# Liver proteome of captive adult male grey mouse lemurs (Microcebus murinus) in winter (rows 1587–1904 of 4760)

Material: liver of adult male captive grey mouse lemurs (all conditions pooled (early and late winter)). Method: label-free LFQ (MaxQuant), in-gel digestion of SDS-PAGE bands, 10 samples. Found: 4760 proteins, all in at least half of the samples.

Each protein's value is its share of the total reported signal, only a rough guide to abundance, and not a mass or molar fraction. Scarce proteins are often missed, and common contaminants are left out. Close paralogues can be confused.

1587. XP_012597691.1 – transducin beta-like protein 2: 38 ppm
1588. XP_012615381.2 – annexin A7 isoform X2: 38 ppm
1589. XP_020141598.1 – ATP-dependent Clp protease ATP-binding subunit clpX-like, mitochondrial: 38 ppm
1590. XP_012591781.1 – ATP-binding cassette sub-family F member 1: 38 ppm
1591. XP_020142294.1 – ubiquitin conjugation factor E4 A: 38 ppm
1592. XP_012616961.1 – rho GTPase-activating protein 35: 38 ppm
1593. XP_012614321.1 – aminoacyl tRNA synthase complex-interacting multifunctional protein 2 isoform X1: 38 ppm
1594. XP_012627783.1 – FAD-dependent oxidoreductase domain-containing protein 1: 38 ppm
1595. XP_012592585.1 – diphosphomevalonate decarboxylase: 37 ppm
1596. XP_012596575.1 – helicase SKI2W isoform X2: 37 ppm
1597. XP_012625220.1 – Golgi-specific brefeldin A-resistance guanine nucleotide exchange factor 1 isoform X5: 37 ppm
1598. XP_012609565.1 – bolA-like protein 1: 37 ppm
1599. XP_020141323.1 – gephyrin isoform X16: 37 ppm
1600. XP_012645195.1 – collagen alpha-1(I) chain: 37 ppm
1601. XP_020144728.1 – cytoplasmic FMR1-interacting protein 1: 37 ppm
1602. XP_012594552.1 – m-AAA protease-interacting protein 1, mitochondrial isoform X1: 37 ppm
1603. XP_020142109.1 – caprin-1 isoform X1: 37 ppm
1604. XP_012608633.1 – ras-related protein Rab-5B: 37 ppm
1605. XP_012597719.1 – Williams-Beuren syndrome chromosomal region 27 protein: 37 ppm
1606. XP_012604512.1 – transcriptional activator protein Pur-alpha: 37 ppm
1607. XP_012624267.1 – V-type proton ATPase subunit G 1: 37 ppm
1608. XP_012616246.1 – O-acetyl-ADP-ribose deacetylase 1: 37 ppm
1609. XP_012624833.1 – small glutamine-rich tetratricopeptide repeat-containing protein alpha: 37 ppm
1610. XP_012593644.1 – angiotensinogen: 37 ppm
1611. XP_012613407.1 – ERO1-like protein alpha: 37 ppm
1612. XP_012626147.1 – 15-hydroxyprostaglandin dehydrogenase: 37 ppm
1613. XP_012594204.1 – COMM domain-containing protein 9: 36 ppm
1614. XP_012622373.1 – delta-1-pyrroline-5-carboxylate synthase isoform X1: 36 ppm
1615. XP_012643550.1 – splicing factor 3B subunit 6: 36 ppm
1616. XP_012633797.1 – transmembrane protein 109: 36 ppm
1617. XP_012590816.1 – transmembrane protein 70, mitochondrial: 36 ppm
1618. XP_012603888.1 – vascular cell adhesion protein 1: 36 ppm
1619. XP_012601617.1 – rho-associated protein kinase 1 isoform X1: 36 ppm
1620. XP_012597229.1 – coiled-coil domain-containing protein 134: 36 ppm
1621. XP_012605022.1 – beta,beta-carotene 9,10-oxygenase isoform X6: 36 ppm
1622. XP_012612948.1 – RNA-binding protein 14 isoform X1: 36 ppm
1623. XP_012618826.1 – transmembrane emp24 domain-containing protein 4 isoform X1: 36 ppm
1624. XP_012607731.1 – ras-related protein Ral-A: 36 ppm
1625. XP_020137123.1 – transformation/transcription domain-associated protein: 36 ppm
1626. XP_012608605.1 – 5-nucleotidase domain-containing protein 1: 36 ppm
1627. XP_012617412.1 – 28S ribosomal protein S23, mitochondrial isoform X2: 36 ppm
1628. XP_020142105.1 – pyruvate dehydrogenase protein X component, mitochondrial isoform X2: 36 ppm
1629. XP_012628178.1 – thioredoxin reductase 1, cytoplasmic isoform X1: 36 ppm
1630. XP_012603486.1 – oligoribonuclease, mitochondrial: 36 ppm
1631. XP_012616115.1 – scavenger receptor cysteine-rich type 1 protein M130: 36 ppm
1632. XP_012597280.1 – 2-amino-3-ketobutyrate coenzyme A ligase, mitochondrial: 36 ppm
1633. XP_012625411.1 – bifunctional UDP-N-acetylglucosamine 2-epimerase/N-acetylmannosamine kinase isoform X2: 36 ppm
1634. XP_012613486.1 – thioredoxin-related transmembrane protein 1: 36 ppm
1635. XP_012645101.1 – eukaryotic initiation factor 4A-II isoform X1: 36 ppm
1636. XP_012629298.1 – phosphorylase b kinase regulatory subunit beta isoform X3: 36 ppm
1637. XP_012614345.1 – small nuclear ribonucleoprotein E isoform X1: 36 ppm
1638. XP_012619891.1 – 39S ribosomal protein L39, mitochondrial: 36 ppm
1639. XP_012599629.1 – lysosome membrane protein 2: 36 ppm
1640. XP_012606213.1 – nuclear migration protein nudC isoform X1: 36 ppm
1641. XP_012624104.1 – 3-keto-steroid reductase isoform X1: 35 ppm
1642. XP_020143240.1 – alpha-2-macroglobulin-like: 35 ppm
1643. XP_012646709.1 – protein S100-A16: 35 ppm
1644. XP_012644878.1 – THO complex subunit 4: 35 ppm
1645. XP_012621210.1 – junction plakoglobin: 35 ppm
1646. XP_012596498.1 – casein kinase II subunit beta isoform X1: 35 ppm
1647. XP_012619598.1 – RNA-binding protein FUS isoform X5: 35 ppm
1648. XP_012614449.1 – COP9 signalosome complex subunit 6: 35 ppm
1649. XP_012611186.1 – multiple coagulation factor deficiency protein 2 isoform X1: 35 ppm
1650. XP_012610394.1 – microtubule-associated protein RP/EB family member 1 isoform X2: 35 ppm
1651. XP_012630658.1 – protein C19orf12 homolog: 35 ppm
1652. XP_012624796.1 – nicalin isoform X2: 35 ppm
1653. XP_012643938.1 – serine/arginine-rich splicing factor 7 isoform X4: 35 ppm
1654. XP_012599012.1 – 28S ribosomal protein S34, mitochondrial: 35 ppm
1655. XP_012614773.1 – guanine nucleotide-binding protein G(I)/G(S)/G(T) subunit beta-2 isoform X2: 35 ppm
1656. XP_012622215.1 – AP-3 complex subunit beta-1 isoform X1: 35 ppm
1657. XP_020140747.1 – 6-phosphofructo-2-kinase/fructose-2,6-bisphosphatase 1 isoform X2: 35 ppm
1658. XP_012627645.1 – serine/threonine-protein phosphatase 2A activator isoform X1: 35 ppm
1659. XP_012623085.1 – protein S100-A11: 35 ppm
1660. XP_020135734.1 – kynurenine/alpha-aminoadipate aminotransferase, mitochondrial-like: 35 ppm
1661. XP_012598845.1 – 39S ribosomal protein L14, mitochondrial isoform X1: 35 ppm
1662. XP_012632598.1 – elongation factor Ts, mitochondrial: 34 ppm
1663. XP_012644998.1 – plexin-B2: 34 ppm
1664. XP_012605880.1 – xaa-Pro aminopeptidase 2: 34 ppm
1665. XP_012593264.1 – nucleoside diphosphate kinase, mitochondrial isoform X2: 34 ppm
1666. XP_020136812.1 – arachidonate 15-lipoxygenase: 34 ppm
1667. XP_012620478.2 – protein transport protein Sec16B: 34 ppm
1668. XP_012637494.1 – protein transport protein Sec16A isoform X6: 34 ppm
1669. XP_012593280.1 – UPF0585 protein C16orf13 homolog isoform X1: 34 ppm
1670. XP_012624279.1 – alpha-1-acid glycoprotein 1: 34 ppm
1671. XP_012609104.1 – GMP reductase 1: 34 ppm
1672. XP_012604689.1 – guanylate-binding protein 4-like: 34 ppm
1673. XP_012617973.1 – 28S ribosomal protein S16, mitochondrial: 34 ppm
1674. XP_012596158.1 – platelet-activating factor acetylhydrolase IB subunit alpha: 34 ppm
1675. XP_012617409.1 – RNA-binding protein 8A isoform X1: 34 ppm
1676. XP_012620090.1 – ubiquitin carboxyl-terminal hydrolase 10: 34 ppm
1677. XP_012624689.1 – dipeptidyl peptidase 9 isoform X2: 34 ppm
1678. XP_012634765.1 – sedoheptulokinase: 34 ppm
1679. XP_012606578.1 – TBC1 domain family member 8B isoform X1: 34 ppm
1680. XP_012645410.1 – heterogeneous nuclear ribonucleoprotein H isoform X6: 34 ppm
1681. XP_012618740.1 – protein unc-45 homolog A isoform X1: 34 ppm
1682. XP_012592417.1 – DCN1-like protein 1 isoform X2: 34 ppm
1683. XP_012596838.1 – cytidine monophosphate-N-acetylneuraminic acid hydroxylase isoform X2: 34 ppm
1684. XP_012617992.1 – group XIIB secretory phospholipase A2-like protein isoform X2: 33 ppm
1685. XP_012618923.1 – tropomodulin-3: 33 ppm
1686. XP_012598304.1 – interleukin-1 receptor antagonist protein: 33 ppm
1687. XP_012638757.1 – von Willebrand factor A domain-containing protein 5A-like isoform X1: 33 ppm
1688. XP_012646012.1 – tartrate-resistant acid phosphatase type 5: 33 ppm
1689. XP_012600881.1 – heterogeneous nuclear ribonucleoprotein D-like isoform X2: 33 ppm
1690. XP_012609434.1 – protein NOXP20 isoform X1: 33 ppm
1691. XP_012609568.1 – histone H2A type 2-C: 33 ppm, found in 9 of 10
1692. XP_012610364.1 – cysteine desulfurase, mitochondrial isoform X1: 33 ppm
1693. XP_012611983.1 – 2-methoxy-6-polyprenyl-1,4-benzoquinol methylase, mitochondrial isoform X2: 33 ppm
1694. XP_012604625.1 – peroxisomal biogenesis factor 19 isoform X3: 33 ppm
1695. XP_012607049.1 – AMP deaminase 2 isoform X4: 33 ppm
1696. XP_020141233.1 – 6.8 kDa mitochondrial proteolipid isoform X1: 33 ppm
1697. XP_012627624.1 – kynurenine--oxoglutarate transaminase 1 isoform X2: 33 ppm
1698. XP_020139369.1 – gamma-interferon-inducible lysosomal thiol reductase: 33 ppm
1699. XP_012604865.1 – calcium-binding protein 39: 33 ppm
1700. XP_012619959.1 – integrin alpha-5: 33 ppm
1701. XP_012613787.1 – very-long-chain enoyl-CoA reductase isoform X2: 33 ppm
1702. XP_012596755.1 – F-actin-uncapping protein LRRC16A isoform X7: 32 ppm
1703. XP_012620684.1 – poly(ADP-ribose) glycohydrolase ARH3: 32 ppm
1704. XP_012640600.2 – cytochrome P450 2J2-like: 32 ppm
1705. XP_020145872.1 – poly: 32 ppm
1706. XP_012630833.1 – coiled-coil domain-containing protein 25: 32 ppm
1707. XP_012634240.1 – 28S ribosomal protein S7, mitochondrial isoform X2: 32 ppm
1708. XP_012607696.1 – serine dehydratase-like isoform X1: 32 ppm
1709. XP_012592431.1 – mitochondrial import inner membrane translocase subunit TIM14 isoform X1: 32 ppm
1710. XP_012625564.1 – dynactin subunit 3 isoform X2: 32 ppm
1711. XP_012640058.1 – acyl-coenzyme A thioesterase 9, mitochondrial isoform X2: 32 ppm
1712. XP_012634202.1 – NADPH:adrenodoxin oxidoreductase, mitochondrial: 32 ppm
1713. XP_012627475.1 – folylpolyglutamate synthase, mitochondrial isoform X4: 32 ppm
1714. XP_012620576.1 – lysosomal acid lipase/cholesteryl ester hydrolase: 32 ppm
1715. XP_012627023.1 – glycerol-3-phosphate acyltransferase 1, mitochondrial: 32 ppm
1716. XP_012610946.1 – 39S ribosomal protein L22, mitochondrial isoform X3: 32 ppm
1717. XP_012618391.1 – proline synthase co-transcribed bacterial homolog protein isoform X1: 32 ppm
1718. XP_012625004.1 – toll-interacting protein isoform X2: 32 ppm
1719. XP_012627860.1 – ubiquitin carboxyl-terminal hydrolase isozyme L5 isoform X5: 32 ppm
1720. XP_012605991.1 – SH3 domain-binding glutamic acid-rich-like protein 3: 32 ppm
1721. XP_012632195.1 – coiled-coil-helix-coiled-coil-helix domain-containing protein 10, mitochondrial: 32 ppm
1722. XP_012620435.1 – protein SGT1 homolog isoform X2: 32 ppm
1723. XP_020139040.1 – bile salt sulfotransferase-like isoform X1: 32 ppm
1724. XP_012615297.1 – oxysterol-binding protein 1 isoform X1: 31 ppm
1725. XP_012626801.1 – guanine nucleotide-binding protein G(i) subunit alpha-2: 31 ppm
1726. XP_012592461.1 – 39S ribosomal protein L47, mitochondrial: 31 ppm
1727. XP_012615347.1 – adenosine kinase isoform X1: 31 ppm
1728. XP_020145760.1 – calpastatin isoform X9: 31 ppm
1729. XP_012646840.1 – proteasome subunit beta type-9: 31 ppm
1730. XP_012599202.1 – coronin-7: 31 ppm
1731. XP_012595451.1 – T-complex protein 1 subunit alpha: 31 ppm
1732. XP_012633796.1 – pre-mRNA-processing factor 19: 31 ppm
1733. XP_012625522.1 – stomatin-like protein 2, mitochondrial: 31 ppm
1734. XP_012630634.1 – programmed cell death protein 5: 31 ppm
1735. XP_020142729.1 – glutathione S-transferase A4-like: 31 ppm
1736. XP_012634034.1 – guanylate kinase isoform X1: 31 ppm
1737. XP_012637811.1 – ubiquitin carboxyl-terminal hydrolase 15 isoform X1: 31 ppm
1738. XP_012606998.1 – A-kinase anchor protein 1, mitochondrial: 31 ppm
1739. XP_012629807.1 – ribose-5-phosphate isomerase: 31 ppm
1740. XP_012619571.1 – 28S ribosomal protein S17, mitochondrial: 31 ppm
1741. XP_020145868.1 – fibronectin type-III domain-containing protein 3A: 31 ppm
1742. XP_020139378.1 – paralemmin-3: 31 ppm
1743. XP_012637718.2 – diablo homolog, mitochondrial isoform X1: 31 ppm
1744. XP_012624121.1 – acyl-CoA desaturase: 31 ppm
1745. XP_012619862.2 – phospholipase A-2-activating protein: 31 ppm
1746. XP_012623067.1 – 39S ribosomal protein L9, mitochondrial: 31 ppm
1747. XP_012624349.1 – FK506-binding protein 15 isoform X4: 31 ppm
1748. XP_012626345.1 – cytochrome P450 1A4-like: 31 ppm
1749. XP_020139068.1 – protein arginine N-methyltransferase 1 isoform X3: 31 ppm
1750. XP_012641414.1 – UDP-glucuronosyltransferase 2B7-like isoform X1: 31 ppm
1751. XP_012615648.1 – N-fatty-acyl-amino acid synthase/hydrolase PM20D1: 30 ppm
1752. XP_012623157.1 – 39S ribosomal protein L24, mitochondrial: 30 ppm
1753. XP_012596314.1 – eosinophil peroxidase: 30 ppm
1754. XP_012613694.1 – multifunctional protein ADE2: 30 ppm
1755. XP_012619283.1 – RNA-binding protein EWS isoform X2: 30 ppm
1756. XP_012631690.1 – thioredoxin domain-containing protein 12 isoform X1: 30 ppm
1757. XP_012641426.1 – UDP-glucuronosyltransferase 2B31-like: 30 ppm
1758. XP_020138381.1 – malonyl-CoA decarboxylase, mitochondrial: 30 ppm
1759. XP_012628534.1 – 28S ribosomal protein S18a, mitochondrial: 30 ppm
1760. XP_012609970.1 – far upstream element-binding protein 3 isoform X1: 30 ppm
1761. XP_012635709.1 – carboxypeptidase N subunit 2: 30 ppm
1762. XP_012618977.1 – COP9 signalosome complex subunit 2 isoform X2: 30 ppm
1763. XP_012634369.1 – serine/arginine-rich splicing factor 2: 30 ppm
1764. XP_012600166.1 – nuclear pore complex protein Nup205: 30 ppm
1765. XP_012624658.1 – CLIP-associating protein 2 isoform X33: 30 ppm
1766. XP_012624956.1 – Parkinson disease 7 domain-containing protein 1 isoform X1: 30 ppm
1767. XP_012612044.1 – coronin-1C: 30 ppm
1768. XP_012612923.1 – serine/threonine-protein phosphatase 6 regulatory subunit 3 isoform X13: 30 ppm
1769. XP_012593363.1 – plasminogen receptor (KT): 30 ppm
1770. XP_012622005.1 – synaptosomal-associated protein 23 isoform X3: 30 ppm
1771. XP_012637400.1 – pyruvate dehydrogenase (acetyl-transferring) kinase isozyme 1, mitochondrial: 30 ppm
1772. XP_012629051.1 – probable ATP-dependent RNA helicase DDX6: 30 ppm
1773. XP_012621653.1 – complement factor I isoform X1: 30 ppm
1774. XP_012629398.1 – UPF0317 protein C14orf159 homolog, mitochondrial isoform X1: 30 ppm
1775. XP_012605259.1 – transformer-2 protein homolog beta isoform X1: 30 ppm
1776. XP_012631220.1 – trafficking protein particle complex subunit 1: 30 ppm
1777. XP_012632137.1 – heparin cofactor 2: 30 ppm
1778. XP_012611946.1 – ras-related protein Rab-35 isoform X1: 30 ppm
1779. XP_012610474.1 – casein kinase II subunit alpha: 30 ppm
1780. XP_020140015.1 – rab3 GTPase-activating protein non-catalytic subunit isoform X3: 30 ppm
1781. XP_012591885.1 – UDP-glucuronosyltransferase 3A2-like: 30 ppm
1782. XP_012629629.1 – transcription elongation regulator 1 isoform X6: 30 ppm
1783. XP_012597143.1 – ubiquinone biosynthesis monooxygenase COQ6, mitochondrial: 30 ppm
1784. XP_012644322.1 – 28S ribosomal protein S11, mitochondrial: 30 ppm
1785. XP_012635083.1 – lanosterol 14-alpha demethylase: 29 ppm
1786. XP_012603202.1 – V-type proton ATPase subunit E 1: 29 ppm
1787. XP_012621911.1 – calcineurin B homologous protein 1: 29 ppm
1788. XP_012626686.1 – inosine-5-monophosphate dehydrogenase 2 isoform X2: 29 ppm
1789. XP_012598494.1 – activator of 90 kDa heat shock protein ATPase homolog 1 isoform X1: 29 ppm
1790. XP_012623555.1 – zyxin: 29 ppm
1791. XP_020140168.1 – NEDD8-activating enzyme E1 catalytic subunit: 29 ppm
1792. XP_012621891.1 – regulator of microtubule dynamics protein 3: 29 ppm
1793. XP_012595215.1 – elongation factor G, mitochondrial: 29 ppm
1794. XP_012640648.1 – tensin-1 isoform X6: 29 ppm
1795. XP_012627493.1 – adenylate kinase isoenzyme 1 isoform X2: 29 ppm
1796. XP_012630573.1 – SUMO-activating enzyme subunit 2 isoform X1: 29 ppm
1797. XP_012646602.1 – death-associated protein 1: 29 ppm
1798. XP_012600760.1 – platelet factor 4: 29 ppm
1799. XP_012609067.1 – nuclear pore complex protein Nup153 isoform X3: 29 ppm
1800. XP_012613060.1 – nucleosome assembly protein 1-like 4 isoform X3: 29 ppm
1801. XP_020145810.1 – transportin-1: 29 ppm
1802. XP_020141231.1 – GMP synthase [glutamine-hydrolyzing] isoform X3: 29 ppm
1803. XP_012644295.1 – sterol-4-alpha-carboxylate 3-dehydrogenase, decarboxylating isoform X2: 29 ppm
1804. XP_012623361.1 – FAD synthase isoform X1: 29 ppm
1805. XP_012625753.1 – lactotransferrin: 28 ppm
1806. XP_012602725.1 – coiled-coil domain-containing protein 47: 28 ppm
1807. XP_012641633.1 – DNA topoisomerase 2-beta isoform X2: 28 ppm
1808. XP_012620121.1 – ER membrane protein complex subunit 8: 28 ppm
1809. XP_012610062.1 – retinol dehydrogenase 16-like: 28 ppm
1810. XP_012620042.1 – U2 small nuclear ribonucleoprotein A: 28 ppm
1811. XP_012621835.1 – thrombospondin-1: 28 ppm
1812. XP_012628008.1 – torsin-1A-interacting protein 2-like: 28 ppm
1813. XP_012610659.1 – proliferating cell nuclear antigen: 28 ppm
1814. XP_012637704.1 – CAP-Gly domain-containing linker protein 1 isoform X6: 28 ppm
1815. XP_012615088.1 – ezrin isoform X1: 28 ppm
1816. XP_020137034.1 – nuclear pore complex protein Nup133 isoform X1: 28 ppm
1817. XP_012595618.1 – desmin: 28 ppm
1818. XP_012638753.1 – dolichyl-diphosphooligosaccharide--protein glycosyltransferase subunit STT3A: 28 ppm
1819. XP_012621879.2 – cytochrome P450 2C18-like: 28 ppm
1820. XP_012608456.1 – methionine adenosyltransferase 2 subunit beta: 28 ppm
1821. XP_012601961.1 – 60 kDa lysophospholipase isoform X3: 28 ppm
1822. XP_012624660.1 – ubiquitin-conjugating enzyme E2 D3: 28 ppm, found in 8 of 10
1823. XP_012630079.1 – mitochondrial import inner membrane translocase subunit TIM50 isoform X1: 28 ppm
1824. XP_012593739.1 – nidogen-1: 28 ppm
1825. XP_012641967.1 – tripeptidyl-peptidase 1: 28 ppm
1826. XP_012628781.1 – MAGUK p55 subfamily member 6 isoform X1: 28 ppm
1827. XP_012628885.2 – rho GTPase-activating protein 5: 28 ppm
1828. XP_012612016.1 – squamous cell carcinoma antigen recognized by T-cells 3 isoform X2: 28 ppm
1829. XP_012623305.1 – glucosylceramidase isoform X1: 28 ppm
1830. XP_012618367.1 – 28S ribosomal protein S36, mitochondrial: 28 ppm
1831. XP_012620890.1 – KH domain-containing, RNA-binding, signal transduction-associated protein 1: 28 ppm
1832. XP_012635279.1 – UPF0553 protein C9orf64 homolog: 28 ppm
1833. XP_012631637.1 – epidermal growth factor receptor substrate 15 isoform X2: 28 ppm
1834. XP_012619570.1 – protein NipSnap homolog 2: 28 ppm
1835. XP_012634190.1 – Na(+)/H(+) exchange regulatory cofactor NHE-RF1: 28 ppm
1836. XP_012594621.1 – BAG family molecular chaperone regulator 3 isoform X2: 28 ppm
1837. XP_012600434.1 – mth938 domain-containing protein: 28 ppm
1838. XP_012600270.1 – afamin: 28 ppm
1839. XP_012607324.1 – collagen alpha-1(IV) chain isoform X1: 28 ppm
1840. XP_012598731.1 – glucose-6-phosphatase isoform X1: 28 ppm
1841. XP_012607788.1 – membrane magnesium transporter 1: 28 ppm
1842. XP_012607076.1 – guanine nucleotide-binding protein G(k) subunit alpha: 27 ppm
1843. XP_012615121.1 – 39S ribosomal protein L18, mitochondrial isoform X1: 27 ppm
1844. XP_012625630.1 – ADP-ribosylation factor-like protein 3 isoform X2: 27 ppm
1845. XP_012624036.1 – apolipoprotein A-II: 27 ppm
1846. XP_012644144.2 – putative N-acetyltransferase 8B: 27 ppm, found in 9 of 10
1847. XP_012633834.1 – ataxin-2 isoform X8: 27 ppm
1848. XP_012633287.1 – polyribonucleotide nucleotidyltransferase 1, mitochondrial isoform X1: 27 ppm
1849. XP_012636977.1 – FAS-associated factor 2 isoform X1: 27 ppm
1850. XP_012609717.1 – nucleobindin-1: 27 ppm
1851. XP_012629188.1 – MICOS complex subunit MIC26: 27 ppm
1852. XP_020145764.1 – tetratricopeptide repeat protein 37: 27 ppm
1853. XP_012616816.1 – mitochondrial import receptor subunit TOM40 homolog: 27 ppm
1854. XP_012591806.1 – flotillin-1 isoform X1: 27 ppm
1855. XP_012609019.1 – eukaryotic translation elongation factor 1 epsilon-1 isoform X2: 27 ppm
1856. XP_012646216.1 – trafficking protein particle complex subunit 5: 27 ppm
1857. XP_012623502.1 – pyridine nucleotide-disulfide oxidoreductase domain-containing protein 2 isoform X2: 27 ppm
1858. XP_020139444.1 – protein S100-A10: 27 ppm
1859. XP_012631148.1 – superkiller viralicidic activity 2-like 2: 27 ppm
1860. XP_020140856.1 – COP9 signalosome complex subunit 4: 27 ppm
1861. XP_012597729.1 – mitochondrial import inner membrane translocase subunit Tim9: 27 ppm
1862. XP_012638182.1 – kidney mitochondrial carrier protein 1 isoform X2: 27 ppm
1863. XP_012609724.1 – ruvB-like 2 isoform X1: 27 ppm
1864. XP_012620419.2 – sorbitol dehydrogenase: 27 ppm, found in 9 of 10
1865. XP_012627359.1 – GTPase-activating protein and VPS9 domain-containing protein 1 isoform X3: 27 ppm
1866. XP_012591913.2 – nuclear pore complex protein Nup155: 27 ppm
1867. XP_012599840.2 – complement factor H-related protein 4-like isoform X3: 26 ppm
1868. XP_012613163.1 – copper chaperone for superoxide dismutase: 26 ppm
1869. XP_012644899.1 – 39S ribosomal protein L12, mitochondrial: 26 ppm
1870. XP_012614136.1 – sorting nexin-1 isoform X4: 26 ppm
1871. XP_012610369.1 – 28S ribosomal protein S26, mitochondrial: 26 ppm
1872. XP_012594294.1 – TBC1 domain family member 15 isoform X4: 26 ppm
1873. XP_012617192.1 – bax inhibitor 1: 26 ppm
1874. XP_012592774.1 – SPRY domain-containing protein 7: 26 ppm
1875. XP_012626348.1 – retinal dehydrogenase 1: 26 ppm
1876. XP_012627678.1 – torsin-1B isoform X2: 26 ppm
1877. XP_012626062.1 – STE20-like serine/threonine-protein kinase isoform X1: 26 ppm
1878. XP_012626716.1 – ubiquitin carboxyl-terminal hydrolase 4 isoform X2: 26 ppm
1879. XP_012637373.1 – Golgi reassembly-stacking protein 2: 26 ppm
1880. XP_020145324.1 – mesoderm-specific transcript homolog protein isoform X2: 26 ppm
1881. XP_012634530.1 – 1-acyl-sn-glycerol-3-phosphate acyltransferase gamma: 26 ppm
1882. XP_012621465.2 – coatomer subunit zeta-2: 26 ppm
1883. XP_012605695.1 – splicing factor U2AF 65 kDa subunit isoform X2: 26 ppm
1884. XP_012637386.1 – cytoplasmic dynein 1 intermediate chain 2 isoform X4: 26 ppm
1885. XP_012604468.1 – prefoldin subunit 1 isoform X3: 26 ppm
1886. XP_012590903.1 – COMM domain-containing protein 4 isoform X1: 26 ppm
1887. XP_012597279.2 – eukaryotic translation initiation factor 3 subunit L: 26 ppm
1888. XP_012606273.1 – platelet-activating factor acetylhydrolase 2, cytoplasmic isoform X5: 26 ppm
1889. XP_020145719.1 – acyl-coenzyme A thioesterase 12: 26 ppm
1890. XP_012642830.1 – H/ACA ribonucleoprotein complex subunit 2: 26 ppm
1891. XP_012594684.1 – exportin-7 isoform X3: 26 ppm
1892. XP_012628924.1 – sec1 family domain-containing protein 1 isoform X2: 26 ppm
1893. XP_012611607.1 – conserved oligomeric Golgi complex subunit 1: 26 ppm
1894. XP_012615956.1 – COP9 signalosome complex subunit 7a: 26 ppm
1895. XP_012641239.1 – nck-associated protein 1 isoform X3: 26 ppm
1896. XP_012594131.1 – transmembrane protein 126A: 26 ppm
1897. XP_012633700.1 – isoaspartyl peptidase/L-asparaginase: 26 ppm
1898. XP_012642259.1 – dephospho-CoA kinase domain-containing protein isoform X1: 26 ppm
1899. XP_012597231.2 – ran GTPase-activating protein 1 isoform X1: 26 ppm
1900. XP_012635481.1 – ubiquitin-conjugating enzyme E2 G2 isoform X3: 25 ppm
1901. XP_012623709.1 – pyruvate kinase PKM isoform X2: 25 ppm
1902. XP_012596961.1 – drebrin-like protein isoform X2: 25 ppm
1903. XP_012612716.1 – biglycan: 25 ppm
1904. XP_012629029.1 – trafficking protein particle complex subunit 4: 25 ppm